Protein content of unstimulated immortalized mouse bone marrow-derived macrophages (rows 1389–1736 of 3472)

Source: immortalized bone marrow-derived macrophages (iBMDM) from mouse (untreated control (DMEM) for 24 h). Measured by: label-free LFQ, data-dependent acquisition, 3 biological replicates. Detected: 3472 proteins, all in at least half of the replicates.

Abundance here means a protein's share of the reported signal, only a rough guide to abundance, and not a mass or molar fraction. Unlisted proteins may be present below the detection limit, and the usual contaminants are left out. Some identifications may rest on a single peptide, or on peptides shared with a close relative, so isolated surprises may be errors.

rank	symbol	accession	description	amount (ppm)
1389	Sugt1	Q9CX34	Protein SGT1 homolog	67
1390	Rpf2	Q9JJ80	Ribosome production factor 2 homolog	67
1391	Sec62	Q8BU14	Translocation protein SEC62	67
1392	Arglu1	Q3UL36	Arginine and glutamate-rich protein 1	67
1393	Wnk1	P83741	Serine/threonine-protein kinase WNK1	67
1394	Dhfr	P00375	Dihydrofolate reductase	67
1395	Surf6	P70279	Surfeit locus protein 6	67
1396	Pepd	Q11136	Xaa-Pro dipeptidase	67
1397	Srsf9	Q9D0B0	Serine/arginine-rich splicing factor 9	67
1398	Cbx5	Q61686	Chromobox protein homolog 5	67
1399	Abhd12	Q99LR1	Lysophosphatidylserine lipase ABHD12	67
1400	Iah1	Q9DB29	Isoamyl acetate-hydrolyzing esterase 1 homolog	67
1401	Copb1	Q9JIF7	Coatomer subunit beta	66
1402	C1qbp	O35658	Complement component 1 Q subcomponent-binding protein, mitochondrial	66
1403	Nap1l4	Q78ZA7	Nucleosome assembly protein 1-like 4	66
1404	Psmb8	P28063	Proteasome subunit beta type-8	66
1405	Sdhaf2	Q8C6I2	Succinate dehydrogenase assembly factor 2, mitochondrial	66
1406	Myof	Q69ZN7	Myoferlin	66
1407	Rabif	Q91X96	Guanine nucleotide exchange factor MSS4	66
1408	Itga6	Q61739	Integrin alpha-6	66
1409	Rnps1	Q99M28	RNA-binding protein with serine-rich domain 1	66
1410	Chchd6	Q91VN4	MICOS complex subunit Mic25	66
1411	Skp1	Q9WTX5	S-phase kinase-associated protein 1	66
1412	Comtd1	Q8BIG7	Catechol O-methyltransferase domain-containing protein 1	66
1413	Zc3h4	Q6ZPZ3	Zinc finger CCCH domain-containing protein 4	66
1414	Pcbd2	Q9CZL5	Pterin-4-alpha-carbinolamine dehydratase 2	66
1415	Tsfm	Q9CZR8	Elongation factor Ts, mitochondrial	66
1416	Ptk2b	Q9QVP9	Protein-tyrosine kinase 2-beta	65
1417	Clns1a	Q61189	Methylosome subunit pICln	65
1418	Dnajc2	P54103	DnaJ homolog subfamily C member 2	65
1419	Tcirg1	Q9JHF5	V-type proton ATPase subunit a	65
1420	Thoc7	Q7TMY4	THO complex subunit 7 homolog	65
1421	Dennd4b	Q3U1Y4	DENN domain-containing protein 4B	65
1422	Nfs1	Q9Z1J3	Cysteine desulfurase	65
1423	Lamtor5	Q9D1L9	Ragulator complex protein LAMTOR5	65
1424	Pura	P42669	Transcriptional activator protein Pur-alpha	65
1425	Csnk2b	P67871	Casein kinase II subunit beta	65
1426	Ivd	Q9JHI5	Isovaleryl-CoA dehydrogenase, mitochondrial	65
1427	Atp5mj	P56379	ATP synthase F(0) complex subunit j, mitochondrial	65
1428	Mrpl2	Q9D773	Large ribosomal subunit protein uL2m	65
1429	Rbm22	Q8BHS3	Pre-mRNA-splicing factor RBM22	65
1430	Flnb	Q80X90	Filamin-B	65
1431	Eif2s1	Q6ZWX6	Eukaryotic translation initiation factor 2 subunit 1	65
1432	Sucla2	Q9Z2I9	Succinate--CoA ligase [ADP-forming] subunit beta, mitochondrial	65
1433	Hnrnpul1	Q8VDM6	Heterogeneous nuclear ribonucleoprotein U-like protein 1	64
1434	Casp1	P29452	Caspase-1	64
1435	Itga5	P11688	Integrin alpha-5	64
1436	Babam1	Q3UI43	BRISC and BRCA1-A complex member 1	64
1437	Peak1	Q69Z38	Inactive tyrosine-protein kinase PEAK1	64
1438	Anp32e	P97822	Acidic leucine-rich nuclear phosphoprotein 32 family member E	64
1439	Ranbp10	Q6VN19	Ran-binding protein 10	64
1440	Septin8	Q8CHH9	Septin-8	64
1441	Ppfibp2	O35711	Liprin-beta-2	64
1442	Rprd2	Q6NXI6	Regulation of nuclear pre-mRNA domain-containing protein 2	64
1443	Ppp1cb	P62141	Serine/threonine-protein phosphatase PP1-beta catalytic subunit	64
1444	Sh3kbp1	Q8R550	SH3 domain-containing kinase-binding protein 1	64
1445	Ranbp3	Q9CT10	Ran-binding protein 3	63
1446	Ppp1r11	Q8K1L5	E3 ubiquitin-protein ligase PPP1R11	63
1447	Apobr	Q8VBT6	Apolipoprotein B receptor	63
1448	Nmi	O35309	N-myc-interactor	63
1449	Bola1	Q9D8S9	BolA-like protein 1	63
1450	Pid1	Q3UBG2	PTB-containing, cubilin and LRP1-interacting protein	63
1451	Ddt	O35215	D-dopachrome decarboxylase	63
1452	Med12	A2AGH6	Mediator of RNA polymerase II transcription subunit 12	63
1453	Mrpl43	Q99N89	Large ribosomal subunit protein mL43	63
1454	Rprd1b	Q9CSU0	Regulation of nuclear pre-mRNA domain-containing protein 1B	63
1455	Spart	Q8R1X6	Spartin	63
1456	Dnajb11	Q99KV1	DnaJ homolog subfamily B member 11	63
1457	Ebna1bp2	Q9D903	Probable rRNA-processing protein EBP2	63
1458	Rcc1	Q8VE37	Regulator of chromosome condensation	63
1459	Pafah1b1	P63005	Platelet-activating factor acetylhydrolase IB subunit beta	63
1460	Impa1	O55023	Inositol monophosphatase 1	63
1461	Rbm17	Q8JZX4	Splicing factor 45	62
1462	Dtx3l	Q3UIR3	E3 ubiquitin-protein ligase DTX3L	62
1463	Rftn1	Q6A0D4	Raftlin	62
1464	Chmp1a	Q921W0	Charged multivesicular body protein 1a	62
1465	Igf2bp2	Q5SF07	Insulin-like growth factor 2 mRNA-binding protein 2	62
1466	Stap1	Q9JM90	Signal-transducing adaptor protein 1	62
1467	Renbp	P82343	N-acylglucosamine 2-epimerase	62
1468	Camk2d	Q6PHZ2	Calcium/calmodulin-dependent protein kinase type II subunit delta	62
1469	Xrcc1	Q60596	DNA repair protein XRCC1	62
1470	Gmpr2	Q99L27	GMP reductase 2	62
1471	Grhpr	Q91Z53	Glyoxylate reductase/hydroxypyruvate reductase	62
1472	Znf622	Q91VY9	Cytoplasmic 60S subunit biogenesis factor ZNF622	62
1473	Nup153	E9Q3G8	Nuclear pore complex protein Nup153	62
1474	Pcca	Q91ZA3	Propionyl-CoA carboxylase alpha chain, mitochondrial	62
1475	Zc3h15	Q3TIV5	Zinc finger CCCH domain-containing protein 15	62
1476	Actr10	Q9QZB7	Actin-related protein 10	62
1477	Lyn	P25911	Tyrosine-protein kinase Lyn	62
1478	Ddx23	D3Z0M9	RNA helicase	62
1479	Ubap2	Q91VX2	Ubiquitin-associated protein 2	62
1480	Naa15	Q80UM3	N-alpha-acetyltransferase 15, NatA auxiliary subunit	62
1481	Cpd	O89001	Carboxypeptidase D	61
1482	Gphn	Q8BUV3	Gephyrin	61
1483	Rhoc	Q62159	Rho-related GTP-binding protein RhoC	61
1484	Mrpl11	Q9CQF0	Large ribosomal subunit protein uL11m	61
1485	Ero1a	Q8R180	ERO1-like protein alpha	61
1486	Tial1	P70318	Nucleolysin TIAR	61
1487	Scly	Q9JLI6	Selenocysteine lyase	61
1488	Polr2l	P62876	DNA-directed RNA polymerases I, II, and III subunit RPABC5	61
1489	Spast	Q9QYY8	Spastin	61
1490	Mecr	Q9DCS3	Enoyl-[acyl-carrier-protein] reductase, mitochondrial	61
1491	Dpp7	Q9ET22	Dipeptidyl peptidase 2	61
1492	Nfxl1	E9Q8I7	Nuclear transcription factor, X-box-binding-like 1	61
1493	Prpf4	Q9DAW6	U4/U6 small nuclear ribonucleoprotein Prp4	61
1494	Vamp8	O70404	Vesicle-associated membrane protein 8	61
1495	Hk2	O08528	Hexokinase-2	61
1496	Cenpv	Q9CXS4	Centromere protein V	60
1497	Hk1	P17710	Hexokinase-1	60
1498	Ndufv2	Q9D6J6	NADH dehydrogenase [ubiquinone] flavoprotein 2, mitochondrial	60
1499	Cth	Q8VCN5	Cystathionine gamma-lyase	60
1500	Gfer	P56213	FAD-linked sulfhydryl oxidase ALR	60
1501	Gvin1	Q80SU7	Interferon-induced very large GTPase 1	60
1502	Apobec1	P51908	C->U-editing enzyme APOBEC-1	60
1503	Ccdc22	Q9JIG7	Coiled-coil domain-containing protein 22	60
1504	Lat2	Q9JHL0	Linker for activation of T-cells family member 2	60
1505	Sltm	Q8CH25	SAFB-like transcription modulator	60
1506	Adam17	Q9Z0F8	Disintegrin and metalloproteinase domain-containing protein 17	60
1507	Aak1	Q3UHJ0	AP2-associated protein kinase 1	60
1508	Szrd1	Q6NXN1	SUZ RNA-binding domain-containing	60
1509	Sec16a	E9QAT4	Protein transport protein Sec16A	60
1510	Tars1	Q9D0R2	Threonine--tRNA ligase 1, cytoplasmic	60
1511	Ddost	O54734	Dolichyl-diphosphooligosaccharide--protein glycosyltransferase 48 kDa subunit	60
1512	Luc7l3	Q5SUF2	Luc7-like protein 3	60
1513	Gtf2b	P62915	Transcription initiation factor IIB	60
1514	Ggh	Q9Z0L8	Gamma-glutamyl hydrolase	60
1515	Adsl	P54822	Adenylosuccinate lyase	60
1516	Trex1	Q91XB0	Three-prime repair exonuclease 1	60
1517	Bcas2	Q9D287	Pre-mRNA-splicing factor SPF27	59
1518	Ccdc12	Q8R344	Coiled-coil domain-containing protein 12	59
1519	Actbl2	Q8BFZ3	Beta-actin-like protein 2	59
1520	Mcm3	P25206	DNA replication licensing factor MCM3	59
1521	Mcee	Q9D1I5	Methylmalonyl-CoA epimerase, mitochondrial	59
1522	Unc119	Q9Z2R6	Protein unc-119 homolog A	59
1523	Vps52	Q8C754	Vacuolar protein sorting-associated protein 52 homolog	59
1524	Sart3	Q9JLI8	Spliceosome associated factor 3, U4/U6 recycling protein	59
1525	Cbl	P22682	E3 ubiquitin-protein ligase CBL	59
1526	Mfap1b	C0HKD9	Microfibrillar-associated protein 1B	59
1527	Prpf8	Q99PV0	Pre-mRNA-processing-splicing factor 8	58
1528	P2rx4	Q9JJX6	P2X purinoceptor 4	58
1529	Gpx4	O70325	Phospholipid hydroperoxide glutathione peroxidase GPX4	58
1530	Oat	P29758	Ornithine aminotransferase, mitochondrial	58
1531	Colgalt1	Q8K297	Procollagen galactosyltransferase 1	58
1532	Cad	B2RQC6	Multifunctional protein CAD	58
1533	Cops8	Q8VBV7	COP9 signalosome complex subunit 8	58
1534	Klc1	O88447	Kinesin light chain 1	58
1535	Phf11	A6H5X4	PHD finger protein 11	58
1536	Dctn4	Q8CBY8	Dynactin subunit 4	58
1537	Ndufa10	Q99LC3	NADH dehydrogenase [ubiquinone] 1 alpha subcomplex subunit 10, mitochondrial	58
1538	Yy1	Q00899	Transcriptional repressor protein YY1	58
1539	Pgrmc1	O55022	Membrane-associated progesterone receptor component 1	58
1540	Slc7a6os	Q7TPE5	Probable RNA polymerase II nuclear localization protein SLC7A6OS	58
1541	Larp7	Q05CL8	La-related protein 7	58
1542	Acat2	Q8CAY6	Acetyl-CoA acetyltransferase, cytosolic	58
1543	Cpne1	Q8C166	Copine-1	57
1544	Pes1	Q9EQ61	Pescadillo homolog	57
1545	Sptan1	P16546	Spectrin alpha chain, non-erythrocytic 1	57
1546	Srp72	F8VQC1	Signal recognition particle subunit SRP72	57
1547	Pnp	P23492	Purine nucleoside phosphorylase	57
1548	Numb	Q9QZS3	Protein numb homolog	57
1549	Ndufb7	Q9CR61	NADH dehydrogenase [ubiquinone] 1 beta subcomplex subunit 7	57
1550	Phpt1	Q9DAK9	14 kDa phosphohistidine phosphatase	57
1551	Pld4	Q8BG07	5'-3' exonuclease PLD4	57
1552	Ap3s1	Q9DCR2	AP-3 complex subunit sigma-1	57
1553	Rnf114	Q9ET26	E3 ubiquitin-protein ligase RNF114	57
1554	Hpcal1	P62748	Hippocalcin-like protein 1	57
1555	Gpd2	Q64521	Glycerol-3-phosphate dehydrogenase, mitochondrial	57
1556	P10404	P10404	MLV-related proviral Env polyprotein	57
1557	Kpna4	O35343	Importin subunit alpha-3	57
1558	Uchl3	Q9JKB1	Ubiquitin carboxyl-terminal hydrolase isozyme L3	57
1559	Eloa	Q8CB77	Elongin-A	57
1560	Ranbp2	Q9ERU9	E3 SUMO-protein ligase RanBP2	57
1561	Ezr	P26040	Ezrin	57
1562	Pdhx	Q8BKZ9	Pyruvate dehydrogenase protein X component, mitochondrial	57
1563	Ifi35	Q9D8C4	Interferon-induced 35 kDa protein homolog	57
1564	Acly	Q91V92	ATP-citrate synthase	56
1565	Rrp7a	Q9D1C9	Ribosomal RNA-processing protein 7 homolog A	56
1566	Dctn6	Q9WUB4	Dynactin subunit 6	56
1567	Ptbp3	Q8BHD7	Polypyrimidine tract-binding protein 3	56
1568	Git2	Q9JLQ2	ARF GTPase-activating protein GIT2	56
1569	Copb2	O55029	Coatomer subunit beta'	56
1570	Raver1	Q9CW46	Ribonucleoprotein PTB-binding 1	56
1571	Bcat2	O35855	Branched-chain-amino-acid aminotransferase, mitochondrial	56
1572	Lsm6	P62313	U6 snRNA-associated Sm-like protein LSm6	56
1573	Rwdd1	Q9CQK7	RWD domain-containing protein 1	56
1574	Son	Q9QX47	Protein SON	56
1575	Fam98b	Q80VD1	Protein FAM98B	56
1576	Acyp1	P56376	Acylphosphatase-1	56
1577	Acads	Q07417	Short-chain specific acyl-CoA dehydrogenase, mitochondrial	56
1578	Clybl	Q8R4N0	Citramalyl-CoA lyase, mitochondrial	56
1579	Tollip	Q9QZ06	Toll-interacting protein	56
1580	Npepps	Q11011	Puromycin-sensitive aminopeptidase	56
1581	Etfdh	Q921G7	Electron transfer flavoprotein-ubiquinone oxidoreductase, mitochondrial	56
1582	Map2k1	P31938	Dual specificity mitogen-activated protein kinase kinase 1	55
1583	Cyrib	Q921M7	CYFIP-related Rac1 interactor B	55
1584	Cherp	Q8CGZ0	Calcium homeostasis endoplasmic reticulum protein	55
1585	Itpa	Q9D892	Inosine triphosphate pyrophosphatase	55
1586	Mars1	Q68FL6	Methionine--tRNA ligase, cytoplasmic	55
1587	Ppie	Q9QZH3	Peptidyl-prolyl cis-trans isomerase E	55
1588	Timm10b	Q9WV96	Mitochondrial import inner membrane translocase subunit Tim10 B	55
1589	Rnaset2b	C0HKG6	Ribonuclease T2-B	55
1590	Gab2	Q9Z1S8	GRB2-associated-binding protein 2	55
1591	Fnbp1l	Q8K012	Formin-binding protein 1-like	55
1592	Akap8	Q9DBR0	A-kinase anchor protein 8	54
1593	Bin1	O08539	Myc box-dependent-interacting protein 1	54
1594	Degs1	O09005	Sphingolipid delta(4)-desaturase DES1	54
1595	Hnrnpll	Q921F4	Heterogeneous nuclear ribonucleoprotein L-like	54
1596	Herc4	Q6PAV2	Probable E3 ubiquitin-protein ligase HERC4	54
1597	Pspc1	Q8R326	Paraspeckle component 1	54
1598	Cdk18	Q04899	Cyclin-dependent kinase 18	54
1599	Dhrs4	Q99LB2	Dehydrogenase/reductase SDR family member 4	54
1600	Mapk1	P63085	Mitogen-activated protein kinase 1	54
1601	RTRAF	Q9CQE8	RNA transcription, translation and transport factor protein	54
1602	Lrpprc	Q6PB66	Leucine-rich PPR motif-containing protein, mitochondrial	54
1603	Cyb5b	Q9CQX2	Cytochrome b5 type B	54
1604	Nisch	Q80TM9	Nischarin	54
1605	Arfgap2	Q99K28	ADP-ribosylation factor GTPase-activating protein 2	54
1606	Ciapin1	Q8WTY4	Anamorsin	54
1607	Snx4	Q91YJ2	Sorting nexin-4	54
1608	Hdac1	O09106	Histone deacetylase 1	54
1609	Zpr1	Q62384	Zinc finger protein ZPR1	54
1610	Ppp6c	Q9CQR6	Serine/threonine-protein phosphatase 6 catalytic subunit	54
1611	Dglucy	Q8BH86	D-glutamate cyclase, mitochondrial	54
1612	Ptpa	P58389	Serine/threonine-protein phosphatase 2A activator	54
1613	Hsd17b8	P50171	(3R)-3-hydroxyacyl-CoA dehydrogenase	54
1614	Prrc2a	Q7TSC1	Protein PRRC2A	54
1615	Ipo5	Q8BKC5	Importin-5	54
1616	Snrnp27	Q8K194	U4/U6.U5 small nuclear ribonucleoprotein 27 kDa protein	53
1617	Rab3il1	Q8VDV3	Guanine nucleotide exchange factor for Rab-3A	53
1618	Sgpp1	Q9JI99	Sphingosine-1-phosphate phosphatase 1	53
1619	Rcn2	Q8BP92	Reticulocalbin-2	53
1620	Stard5	Q9EPQ7	StAR-related lipid transfer protein 5	53
1621	Ywhab	Q9CQV8	14-3-3 protein beta/alpha	53
1622	Pnkp	Q9JLV6	Bifunctional polynucleotide phosphatase/kinase	53
1623	Snap23	O09044	Synaptosomal-associated protein 23	53
1624	Eps15l1	Q60902	Epidermal growth factor receptor substrate 15-like 1	53
1625	Pgrmc2	Q80UU9	Membrane-associated progesterone receptor component 2	53
1626	Mrpl27	Q99N92	Large ribosomal subunit protein bL27m	53
1627	Usp8	Q80U87	Ubiquitin carboxyl-terminal hydrolase 8	53
1628	Slc25a3	Q8VEM8	Solute carrier family 25 member 3	53
1629	Kif1a	P33173	Kinesin-like protein KIF1A	53
1630	Hells	Q60848	Lymphocyte-specific helicase	53
1631	Ehbp1l1	Q99MS7	EH domain-binding protein 1-like protein 1	53
1632	Pdcd10	Q8VE70	Programmed cell death protein 10	53
1633	Chmp2b	Q8BJF9	Charged multivesicular body protein 2b	53
1634	Rab10	P61027	Ras-related protein Rab-10	53
1635	Tesl2	A2ALC6	Testin	53
1636	Ebag9	Q9D0V7	Receptor-binding cancer antigen expressed on SiSo cells	52
1637	Ech1	O35459	Delta(3,5)-Delta(2,4)-dienoyl-CoA isomerase, mitochondrial	52
1638	Exosc8	Q9D753	Exosome complex component RRP43	52
1639	Hexim1	Q8R409	Protein HEXIM1	52
1640	Atp6v1c1	Q9Z1G3	V-type proton ATPase subunit C 1	52
1641	Sec23ip	Q6NZC7	SEC23-interacting protein	52
1642	Diaph2	O70566	Protein diaphanous homolog 2	52
1643	Emc7	Q9EP72	Endoplasmic reticulum membrane protein complex subunit 7	52
1644	Rnf213	E9Q555	E3 ubiquitin-protein ligase RNF213	52
1645	Aco1	P28271	Cytoplasmic aconitate hydratase	52
1646	Crk	Q64010	Adapter molecule crk	52
1647	Eftud2	O08810	116 kDa U5 small nuclear ribonucleoprotein component	52
1648	Srsf11	E9Q6E5	Serine and arginine-rich-splicing factor 11	52
1649	Mlec	Q6ZQI3	Malectin	52
1650	Utp3	Q9JI13	Something about silencing protein 10	52
1651	Sumf1	Q8R0F3	Formylglycine-generating enzyme	52
1652	Txndc9	Q9CQ79	Thioredoxin domain-containing protein 9	52
1653	Zranb2	Q9R020	Zinc finger Ran-binding domain-containing protein 2	52
1654	Ndufv3	Q8BK30	NADH dehydrogenase [ubiquinone] flavoprotein 3, mitochondrial	52
1655	Strn4	P58404	Striatin-4	52
1656	Stoml2	Q99JB2	Stomatin-like protein 2, mitochondrial	52
1657	Mrps21	P58059	Small ribosomal subunit protein bS21m	52
1658	Mtatp8	P03930	ATP synthase F(0) complex subunit 8	52
1659	Decr1	Q9CQ62	2,4-dienoyl-CoA reductase [(3E)-enoyl-CoA-producing], mitochondrial	52
1660	Ddx56	Q9D0R4	Probable ATP-dependent RNA helicase DDX56	51
1661	Dcxr	Q91X52	L-xylulose reductase	51
1662	Arfip1	G5E8V9	Arfaptin-1	51
1663	Nup98	Q6PFD9	Nuclear pore complex protein Nup98-Nup96	51
1664	Adam8	Q05910	Disintegrin and metalloproteinase domain-containing protein 8	51
1665	Exosc4	Q921I9	Exosome complex component RRP41	51
1666	Vrk1	Q80X41	Serine/threonine-protein kinase VRK1	51
1667	Dus3l	Q91XI1	tRNA-dihydrouridine(47) synthase [NAD(P)(+)]-like	51
1668	Xpo1	Q6P5F9	Exportin-1	51
1669	Taf10	Q8K0H5	Transcription initiation factor TFIID subunit 10	51
1670	Xpnpep1	Q6P1B1	Xaa-Pro aminopeptidase 1	51
1671	Pnpt1	Q8K1R3	Polyribonucleotide nucleotidyltransferase 1, mitochondrial	51
1672	Dkc1	Q9ESX5	H/ACA ribonucleoprotein complex subunit DKC1	51
1673	Commd6	Q3V4B5	COMM domain-containing protein 6	50
1674	Dnah3	Q8BW94	Dynein axonemal heavy chain 3	50
1675	Frg1	P97376	Protein FRG1	50
1676	Rpa2	Q62193	Replication protein A 32 kDa subunit	50
1677	Gla	P51569	Alpha-galactosidase A	50
1678	Copz1	P61924	Coatomer subunit zeta-1	50
1679	Zc3hav1	Q3UPF5	Zinc finger CCCH-type antiviral protein 1	50
1680	Nfatc2	Q60591	Nuclear factor of activated T-cells, cytoplasmic 2	50
1681	Epb41	P48193	Protein 4.1	50
1682	Trip4	Q9QXN3	Activating signal cointegrator 1	50
1683	Ociad1	Q9CRD0	OCIA domain-containing protein 1	50
1684	Lin7c	O88952	Protein lin-7 homolog C	50
1685	Sec24c	G3X972	Sec24-related gene family, member C (S. cerevisiae)	50
1686	Commd2	Q8BXC6	COMM domain-containing protein 2	50
1687	Was	P70315	Actin nucleation-promoting factor WAS	50
1688	Sp110	Q8BVK9	Sp110 nuclear body protein	50
1689	Dnmt1	P13864	DNA (cytosine-5)-methyltransferase 1	50
1690	Polr2e	Q80UW8	DNA-directed RNA polymerases I, II, and III subunit RPABC1	49
1691	Smg9	Q9DB90	Nonsense-mediated mRNA decay factor SMG9	49
1692	Mrpl3	Q99N95	Large ribosomal subunit protein uL3m	49
1693	Sap30	O88574	Histone deacetylase complex subunit SAP30	49
1694	Gtf2i	Q9ESZ8	General transcription factor II-I	49
1695	Atad1	Q9D5T0	Outer mitochondrial transmembrane helix translocase	49
1696	Mbnl2	Q8C181	Muscleblind-like protein 2	49
1697	Cars1	Q9ER72	Cysteine--tRNA ligase, cytoplasmic	49
1698	Rab1b	Q9D1G1	Ras-related protein Rab-1B	49
1699	Myo5a	Q99104	Unconventional myosin-Va	49
1700	Vps28	Q9D1C8	Vacuolar protein sorting-associated protein 28 homolog	49
1701	Apool	Q78IK4	MICOS complex subunit Mic27	49
1702	Nup50	Q9JIH2	Nuclear pore complex protein Nup50	49
1703	Npc1	O35604	NPC intracellular cholesterol transporter 1	49
1704	Emd	O08579	Emerin	49
1705	Rrs1	Q9CYH6	Ribosome biogenesis regulatory protein homolog	49
1706	Sash3	Q8K352	SAM and SH3 domain-containing protein 3	49
1707	Git1	Q68FF6	ARF GTPase-activating protein GIT1	49
1708	Mix23	Q8R3Q6	Protein MIX23	49
1709	E2f4	Q8R0K9	Transcription factor E2F4	49
1710	Esyt1	Q3U7R1	Extended synaptotagmin-1	49
1711	Vps13c	Q8BX70	Intermembrane lipid transfer protein VPS13C	49
1712	Nob1	Q8BW10	RNA-binding protein NOB1	49
1713	Chchd4	Q8VEA4	Mitochondrial intermembrane space import and assembly protein 40	49
1714	Cd36	Q08857	Platelet glycoprotein 4	49
1715	Srp68	Q8BMA6	Signal recognition particle subunit SRP68	49
1716	Bles03	Q8VD62	UPF0696 protein C11orf68 homolog	49
1717	Rbm42	Q91V81	RNA-binding protein 42	48
1718	Chchd5	Q9CQP3	Coiled-coil-helix-coiled-coil-helix domain-containing protein 5	48
1719	Bid	P70444	BH3-interacting domain death agonist	48
1720	Prps2	Q9CS42	Ribose-phosphate pyrophosphokinase 2	48
1721	Tom1	O88746	Target of Myb1 membrane trafficking protein	48
1722	Igf2r	Q07113	Cation-independent mannose-6-phosphate receptor	48
1723	Ube2c	Q9D1C1	Ubiquitin-conjugating enzyme E2 C	48
1724	Gatad2a	Q8CHY6	Transcriptional repressor p66 alpha	48
1725	Mrps5	Q99N87	Small ribosomal subunit protein uS5m	48
1726	Mark2	Q05512	Serine/threonine-protein kinase MARK2	48
1727	Klc4	Q9DBS5	Kinesin light chain 4	48
1728	Luc7l	Q9CYI4	Putative RNA-binding protein Luc7-like 1	48
1729	Timm8b	P62077	Mitochondrial import inner membrane translocase subunit Tim8 B	48
1730	Cryz	P47199	Quinone oxidoreductase	48
1731	Snx9	Q91VH2	Sorting nexin-9	48
1732	Cdk1	P11440	Cyclin-dependent kinase 1	48
1733	Cggbp1	Q8BHG9	CGG triplet repeat-binding protein 1	48
1734	Lsm12	Q9D0R8	Protein LSM12	48
1735	Mki67	E9PVX6	Proliferation marker protein Ki-67	48
1736	Mrps18b	Q99N84	Small ribosomal subunit protein mS40	48